CaM kinase-like vesicle-associated protein (CAMKV), Homo sapiens [Q8NCB2]

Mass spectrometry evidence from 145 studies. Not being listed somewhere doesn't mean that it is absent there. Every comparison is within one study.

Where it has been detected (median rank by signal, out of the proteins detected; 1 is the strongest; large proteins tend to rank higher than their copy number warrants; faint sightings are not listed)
  premotor cortex	rank 200 of 3700 (1 study)
  hippocampal graft (Homo sapiens with Mus musculus)	rank 300 of 7600 (1 study)
  temporal cortex	rank 310 of 4800 (2 studies, 190 to 430)
  prefrontal cortex	rank 350 of 5000 (2 studies, 320 to 380)
  dentate gyrus	rank 440 of 4900 (1 study)
  temporal lobe	rank 400 of 3800 (1 study)
  cerebral cortex	rank 500 of 5500 (5 studies, 240 to 2200)
  frontal cortex	rank 420 of 3700 (5 studies, 300 to 1100)
  hippocampus	rank 550 of 4100 (4 studies, 360 to 890)
  dorsolateral prefrontal cortex	rank 460 of 2800 (1 study)
  occipital cortex	rank 600 of 3800 (1 study)
  middle temporal gyrus	rank 570 of 3200 (1 study)
  parietal cortex	rank 660 of 3700 (1 study)
  amygdala	rank 470 of 1700 (1 study)
  olfactory bulb	rank 660 of 3000 (2 studies, 600 to 710)
  induced neurons	rank 910 of 5900 (5 studies, 700 to 1600)
  perirhinal cortex	rank 880 of 4900 (1 study)
  CA1 region of hippocampus	rank 950 of 5300 (1 study)
  entorhinal cortex	rank 900 of 4800 (1 study)
  sensorimotor cortex	rank 830 of 3200 (1 study)
  midbrain organoids	rank 760 of 2500 (1 study)
  telencephalic organoids	rank 1200 of 5900 (1 study)
  cortical organoids	rank 1100 of 4900 (4 studies, 120 to 3100)
  white matter	rank 690 of 2000 (4 studies, 550 to 1600)
  iPSC-derived neuronal cells	rank 1400 of 7600 (1 study)
  neurons	rank 1300 of 5800 (1 study)
  brain	rank 1100 of 4500 (4 studies, 500 to 2200)
  iPSC-derived midbrain dopaminergic neurons	rank 1500 of 6800 (2 studies, 1200 to 1700)
  iPSC-derived neural cells	rank 1700 of 8300 (1 study)
  iPSC-derived neurons	rank 1500 of 6800 (6 studies, 450 to 2600)
  frontal lobe	rank 1000 of 3000 (1 study)
  KCNR cells	rank 1800 of 8700 (1 study)
  iPSC-derived dopaminergic neurons	rank 2000 of 8800 (1 study)
  double-positive cells	rank 1700 of 5800 (1 study)
  motor cortex	rank 1300 of 3000 (1 study)
  blastocyst	rank 1900 of 5800 (1 study)
  embryoid bodies	rank 2500 of 9500 (1 study)
  LUHMES cells	rank 1800 of 4700 (2 studies, 1700 to 1900)
  BE(2)-C cells	rank 2200 of 7400 (1 study)
  meninges	rank 1300 of 2400 (1 study)
  neural progenitor cells	rank 2500 of 7300 (3 studies, 260 to 3300)
  iPSC-derived cortical neurons	rank 2200 of 5500 (2 studies, 240 to 4100)
  NB1 cells	rank 2800 of 8300 (2 studies, 2300 to 3200)
  iPS cells	rank 2100 of 4300 (3 studies, 2000 to 4400)
  Mast97 cells	rank 3100 of 8700 (1 study)
  SK-N-BE(2) cells (Homo sapiens with Human alphaherpesvirus 3)	rank 2500 of 5600 (1 study)
  SK-N-BE(2)-C cells	rank 2300 of 4700 (1 study)
  KYSE-270 cells	rank 3100 of 8300 (1 study)
  IMR-32 cells	rank 1900 of 3200 (1 study)
  pluripotent stem cells	rank 2600 of 5600 (1 study)
  NT2-D1 cells	rank 2400 of 4800 (1 study)
  embryonic stem cells	rank 3000 of 7200 (5 studies, 2100 to 4400)
  VCaP cells	rank 3000 of 7100 (1 study)
  MAST109 cells	rank 3400 of 8700 (1 study)
  cerebral organoids	rank 2800 of 6100 (7 studies, 450 to 4100)
  induced pluripotent stem cells	rank 3200 of 7500 (12 studies, middle half 2800 to 3400)
  substantia nigra	rank 2700 of 5000 (2 studies, 2600 to 2800)
  SH-SY5Y cells	rank 3800 of 9400 (5 studies, 3600 to 5800)
  stem cell-derived cerebral organoids	rank 3000 of 5600 (1 study)
  brain organoids (Homo sapiens with Oropouche virus)	rank 3000 of 5200 (1 study)
  SK-N-BE(2) cells	rank 3400 of 6600 (2 studies, 2200 to 4600)
  iPSC-derived cardiomyocyte differentiation culture	rank 2800 of 4400 (1 study)
  Merkel cell carcinoma xenograft tumor (Homo sapiens with Mus musculus)	rank 4600 of 11000 (1 study)
  GSC456 glioblastoma stem cells	rank 4100 of 7000 (1 study)
  HUVEC	rank 4000 of 6000 (1 study)
  MCF-7 cells	rank 4700 of 7800 (1 study)
  neural stem cells	rank 5000 of 8400 (2 studies, 4000 to 6000)
  HAP1 cells	rank 5000 of 8300 (2 studies, 4800 to 5200)
  PSN1 cells	rank 5500 of 8900 (1 study)
  trophectoderm-like cells	rank 5500 of 8600 (1 study)
  D283 Med cells	rank 6000 of 9600 (1 study)
  HEK293T cells	rank 5700 of 8700 (4 studies, 5300 to 6700)
  iPSC-derived cardiomyocytes	rank 6500 of 11000 (1 study)

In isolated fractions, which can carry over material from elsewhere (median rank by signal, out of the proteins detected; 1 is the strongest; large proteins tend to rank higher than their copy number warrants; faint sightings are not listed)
  frontal cortex, sarkosyl-insoluble fraction	rank 99 of 2100 (1 study)
  cerebral cortex, insoluble fraction	rank 77 of 1200 (1 study)
  fetal cortex cerebroids, insoluble extracellular matrix fraction	rank 130 of 2500 (1 study)
  brain, sarkosyl-insoluble fraction	rank 140 of 2500 (1 study)
  hippocampus, lysis buffer extract	rank 250 of 4300 (1 study)
  parietal cortex, extracellular matrix	rank 110 of 590 (1 study)
  angular gyrus, sarkosyl-insoluble fraction	rank 420 of 7500 (1 study)
  brain, extracellular matrix	rank 170 of 1200 (1 study)
  cerebral cortex, synaptoneurosomes	rank 420 of 5400 (1 study)
  cerebral cortex, synaptosomes	rank 170 of 840 (1 study)
  hippocampus, extracellular vesicles	rank 200 of 870 (1 study)
  caudate nucleus, extracellular vesicles	rank 200 of 840 (1 study)
  angular gyrus, Sarkosyl-soluble fraction	rank 500 of 4000 (1 study)
  frontal cortex, extracellular matrix	rank 250 of 900 (1 study)
  Kelly cells, plasma membrane	rank 490 of 3400 (1 study)
  hippocampus, RIPA buffer extract	rank 560 of 4200 (1 study)
  IMR-5 cells, plasma membrane	rank 600 of 4500 (1 study)
  iPSC-derived cortical neurons, insoluble fraction	rank 590 of 3200 (1 study)
  middle frontal gyrus, membranes	rank 440 of 1700 (1 study)
  NGP cells, plasma membrane	rank 830 of 5500 (1 study)
  cerebral cortex, sarkosyl-insoluble fraction	rank 490 of 1800 (1 study)
  iPSC-derived motor neurons, synaptosomes	rank 680 of 3300 (1 study)
  SK-N-BE(2)-C cells, plasma membrane	rank 880 of 4900 (1 study)
  fetal cortex cerebroids, soluble ECM fraction	rank 670 of 2800 (1 study)
  cerebral cortex, microvessels	rank 990 of 6100 (1 study)
  neuroblastoma xenograft, plasma membrane	rank 850 of 4400 (1 study)
  NB-EBC1 cells, plasma membrane	rank 1200 of 5000 (1 study)
  spinal cord, synaptoneurosomes	rank 1500 of 5500 (1 study)

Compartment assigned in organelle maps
  mitochondrion (UniProt gives cell membrane and cytoplasmic vesicle membrane)	NCI-H727 cells
  plasma membrane	HEK293 cells

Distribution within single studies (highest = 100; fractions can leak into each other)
  induced pluripotent stem cells 100, embryoid bodies 34, foreskin fibroblasts 16
  induced pluripotent stem cells 100, HT-29 cells 5, RKO cells 5
  embryonic stem cells 100, embryoid bodies 39, foreskin fibroblasts 39
  embryonic stem cells 100, embryoid bodies 31, foreskin fibroblasts 30
  A3 cells 100, MOLT-4 cells 75, Jurkat cells 43, PF-382 cells 30, down to Kasumi-2 cells 6
  KYSE-270 cells 100, TT cells 1

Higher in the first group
  day 70 vs day 0 of differentiation — human cerebral organoids derived from stem cells — 1.5-fold (n=4)
  day 120 vs day 0 of differentiation — human cerebral organoids derived from stem cells — 1.6-fold (n=4)
  doxycycline-induced EWSR1-ERG knockdown vs untreated — human CHLA-25 Ewing sarcoma cells with doxycycline-inducible EWSR1-ERG shRNA — 10-fold (n=3)
  cortical organoids (IDMA medium) vs undifferentiated iPSCs — 10-week cortical organoids differentiated from human induced pluripotent stem cells vs human induced pluripotent stem cells (UCLiOO017-A-1 line) — 26-fold (n=3)
  cortical organoids (BrainPhys medium) vs undifferentiated iPSCs — 10-week cortical organoids differentiated from human induced pluripotent stem cells vs human induced pluripotent stem cells (UCLiOO017-A-1 line) — 14-fold (n=3)
  14 days of differentiation (PBS) vs undifferentiated — human neural stem cells differentiated in culture for 14 days vs human neural stem cells in culture — 3.9-fold (n=3)
  5 µM FRB44 vs untreated — patient-derived GNS166 glioma stem cells cultured as adherent neural stem cell cultures — quantified only in FRB44 (n=4)
  TSPAN2 overexpression vs CD63 overexpression — extracellular vesicles from human HEK-293T cells — 2.2-fold (n=3)
  Ngn2-induced neurons (18 days) vs hiPSCs — human hiPSC-derived Ngn2-induced neurons vs human hiPSCs — 7.9-fold (n=2)
  day 4 vs day 0 of neuronal differentiation — H9 human embryonic stem cells differentiating into induced neurons by NGN2 induction — 1.9-fold (n=2)
  day 6 vs day 0 of neuronal differentiation — H9 human embryonic stem cells differentiating into induced neurons by NGN2 induction — 2.4-fold (n=2)
  day 8 vs day 0 of neuronal differentiation — H9 human embryonic stem cells differentiating into induced neurons by NGN2 induction — 2.4-fold (n=2)
  day 10 vs day 0 of neuronal differentiation — H9 human embryonic stem cells differentiating into induced neurons by NGN2 induction — 2.9-fold (n=2)
  day 12 vs day 0 of neuronal differentiation — H9 human embryonic stem cells differentiating into induced neurons by NGN2 induction — 3.7-fold (n=2)
  9 days of differentiation vs undifferentiated iPSCs — human iPSC-derived NGN2-induced glial-free excitatory neurons (igNeurons) differentiated from iPSCs — 7.1-fold (n=3)
  day 40 neurons vs undifferentiated iPSCs — human iPSC-derived NGN2-induced glial-free excitatory neurons (igNeurons) differentiated from iPSCs — 15-fold (n=3)
  day 7 of neuronal induction vs undifferentiated iPSCs — human iPSC-derived cells carrying doxycycline-inducible NGN2, cultured feeder-free — 8.2-fold (n=3)
  day 14 of neuronal induction vs undifferentiated iPSCs — human iPSC-derived cells carrying doxycycline-inducible NGN2, cultured feeder-free — 6.9-fold (n=3)
  iPSC 201B7 vs parental dermal fibroblasts — human induced pluripotent stem cells 201B7 vs human dermal fibroblasts HDF1388 in culture — quantified only in iPSC (n=3)
  day 17 of differentiation vs day 0 — human induced pluripotent stem cells differentiated into keratinocytes in culture — 2.6-fold (n=5)
  day 3 of neuronal differentiation vs undifferentiated iPSCs — human KOLF2.1J iPSCs differentiated into neurons in culture — 4.2-fold (n=5)
  day 7 of neuronal differentiation vs undifferentiated iPSCs — human KOLF2.1J iPSCs differentiated into neurons in culture — 11-fold (n=5)
  day 10 of neuronal differentiation vs undifferentiated iPSCs — human KOLF2.1J iPSCs differentiated into neurons in culture — 8.8-fold (n=5)
  day 14 of neuronal differentiation vs undifferentiated iPSCs — human KOLF2.1J iPSCs differentiated into neurons in culture — 7.2-fold (n=5); this study has 2 more such comparisons
  day 3 vs day 0 of doxycycline-induced NGN3 differentiation — human NGN3-inducible iPSC-derived neurons (NGN3m line) differentiated in culture — 4.9-fold (n=3)
  day 5 vs day 0 of doxycycline-induced NGN3 differentiation — human NGN3-inducible iPSC-derived neurons (NGN3m line) differentiated in culture — 10-fold (n=3)
  day 5 vs day 3 of doxycycline-induced NGN3 differentiation — human NGN3-inducible iPSC-derived neurons (NGN3m line) differentiated in culture — 2-fold (n=3)
  day 15 of differentiation vs day 0, wild type — human LUHMES cells differentiated towards neurons in culture — 3-fold (n=3)
  DOT1L inhibitor plus EZH2 inhibitor vs DMSO — human OCI-Ly18 diffuse large B cell lymphoma cells — 2.2-fold (n=4)
  day 3 vs day 0 of neuronal induction, 2D culture — human ReNcell neural stem cells differentiated into neurons — 1.4-fold (n=2)
  day 18 vs day 0 of neuronal induction, 2D culture — human ReNcell neural stem cells differentiated into neurons — 1.6-fold (n=2)
  day 60 vs day 40 — intact dorsal forebrain-enriched telencephalic organoids grown from human H9 embryonic stem cells — 2-fold (n=3)
  day 90 vs day 60 — intact dorsal forebrain-enriched telencephalic organoids grown from human H9 embryonic stem cells — 1.9-fold (n=3)

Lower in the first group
  day 25 vs day 0 of differentiation — human cerebral organoids derived from stem cells — 1.4-fold (n=4)
  embryoid bodies vs iPSCs — embryoid bodies differentiated from human hi12 iPSCs vs human hi12 induced pluripotent stem cells — 3-fold (n=3)
  embryoid body differentiation vs undifferentiated stem cells — embryoid bodies differentiated from human H9 embryonic stem cells vs human H9 embryonic stem cells — 2.5-fold (n=3)
  embryoid body differentiation vs undifferentiated stem cells — embryoid bodies differentiated from human HS980 embryonic stem cells vs human HS980 embryonic stem cells — 3.3-fold (n=3)
  chronic heat stress 39 °C for 1 day vs 37 °C, wild type — human HEK293T cells — 1.8-fold (n=3)
  chronic heat stress 39 °C for 4 days vs 37 °C, wild type — human HEK293T cells — 1.8-fold (n=3)
  chronic heat stress 39 °C for 4 days vs 37 °C, Hsp90α knockout — human HEK293T cells — 4-fold (n=3)
  chronic heat stress 39 °C for 4 days vs 37 °C, Hsp90β knockout — human HEK293T cells — 2.2-fold (n=3)
  TSPAN3 overexpression vs CD63 overexpression — extracellular vesicles from human HEK-293T cells — 2.2-fold (n=3)
  induced hepatocytes vs iPSCs, both control — induced hepatocytes differentiated from human iPSCs in culture vs human induced pluripotent stem cells — quantified only in iPSC control (n=5)
  day 1 vs day 0 of neuronal differentiation — H9 human embryonic stem cells differentiating into induced neurons by NGN2 induction — 1.5-fold (n=2)
  iPSC-derived endothelial cells (day 21) vs undifferentiated iPSCs — human iPSC-derived endothelial cells vs human induced pluripotent stem cells — 2.9-fold (n=3)
  day 4 of differentiation vs day 0 iPSCs — human Ff-I01 iPSCs differentiated into hepatocyte-like cells in 2D culture — 6.7-fold (n=2)
  day 7 of differentiation vs day 0 iPSCs — human Ff-I01 iPSCs differentiated into hepatocyte-like cells in 2D culture — 10-fold (n=3)
  day 9 of differentiation vs day 0 iPSCs — human Ff-I01 iPSCs differentiated into hepatocyte-like cells in 2D culture — 11-fold (n=3)
  day 11 of differentiation vs day 0 iPSCs — human Ff-I01 iPSCs differentiated into hepatocyte-like cells in 2D culture — 10-fold (n=3); this study has 3 more such comparisons
  4 days vs 0 min of differentiation — human pluripotent stem cells differentiating into cerebral organoids — 1.3-fold (n=4)
  1 nM R1881 for 28 h vs DMSO — human VCaP prostate cancer cells after 2 days in hormone-deprived medium — 1.7-fold (n=3)

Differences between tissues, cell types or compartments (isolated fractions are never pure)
  density fraction 4 (endo-lysosomal-enriched EVs) vs fraction 1 (plasma membrane-enriched EVs) — extracellular vesicles isolated by density gradient from postmortem brain tissue of individuals with Alzheimer's disease — 6.6-fold higher (n=8)
  density fraction 8 vs fraction 1 — extracellular vesicles isolated by density gradient from postmortem brain tissue of individuals with Alzheimer's disease — 7.1-fold higher (n=5)
  fibroblasts vs iPSCs — Homo sapiens — 6.2-fold lower (n=3)
  foreskin fibroblasts vs H9 embryonic stem cells — Homo sapiens — 2.5-fold lower (n=3)
  foreskin fibroblasts vs HS980 embryonic stem cells — Homo sapiens — 3.3-fold lower (n=3)
  HT-29 cells vs iPSCs — Homo sapiens — 21-fold lower (n=3)
  hiPS cells vs HEK293 cells, both carrying inducible KRAB-dCas9 — Homo sapiens — 14-fold higher (n=3)
  neurites vs somata, wild-type ZNF804A — Homo sapiens iPSC-derived cortical neurons — 2.1-fold higher (n=5)
  100,000 g pellet vs 10,000 g pellet — extracellular vesicles from conditioned medium of human Jurkat cells — 3.1-fold higher (n=3)
  hSYN1::dTomato+ neurons vs SOX2::EGFP+ progenitors at day 40 — Homo sapiens — 2.1-fold higher (n=3)
  hSYN1::dTomato+ neurons vs SOX2::EGFP+ progenitors at day 60 — Homo sapiens — 4.8-fold higher (n=3)
  hSYN1::dTomato+ neurons vs SOX2::EGFP+ progenitors at day 90 — Homo sapiens — 4-fold higher (n=3)
  hSYN1::dTomato+ neurons vs SOX2::EGFP+ progenitors at day 120 — Homo sapiens — 2.6-fold higher (n=3)
  RKO cells vs iPSCs — Homo sapiens — 21-fold lower (n=3)
  white matter vs cortex in control brain — laser-microdissected formalin-fixed post-mortem human brain tissue — 8.4-fold lower (n=3)

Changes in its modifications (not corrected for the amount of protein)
  K48 acetylation (Q8NCB2): MS-275 (3 µM, 24 h) vs untreated — human HAP1 cells — 1.4-fold higher (n=3)
  T419 phosphorylation (Q8NCB2): 4 days vs 0 min of differentiation — human pluripotent stem cells differentiating into cerebral organoids — 1.4-fold lower (n=4)
  T419 phosphorylation (Q8NCB2): 8 days vs 0 min of differentiation — human pluripotent stem cells differentiating into cerebral organoids — 1.4-fold lower (n=4)
  T427 phosphorylation (Q8NCB2): 4 days vs 0 min of differentiation — human pluripotent stem cells differentiating into cerebral organoids — 1.3-fold lower (n=4)
  T435 phosphorylation (Q8NCB2): 4 days vs 0 min of differentiation — human pluripotent stem cells differentiating into cerebral organoids — 1.7-fold lower (n=4)